Zea mays ZEAMMB73_Zm00001d013410 (Actin-1) [A0A1D6GJ11]

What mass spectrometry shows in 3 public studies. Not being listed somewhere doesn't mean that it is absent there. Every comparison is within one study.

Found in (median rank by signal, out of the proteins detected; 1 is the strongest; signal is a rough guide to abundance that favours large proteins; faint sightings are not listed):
- root (Zea mays with Herbaspirillum seropedicae) — rank 95 of 1000 (1 study)
- embryo — rank 380 of 1700 (1 study)
- callus — rank 590 of 1400 (1 study)
- leaf — rank 1100 of 1700 (1 study)

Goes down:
- callus induced from mature embryo (one month) vs mature embryo, in callus induced in culture from mature zygotic embryos of maize Tuxpeño VS-535 vs mature zygotic embryos of maize Tuxpeño VS-535: 1.7x (n=3)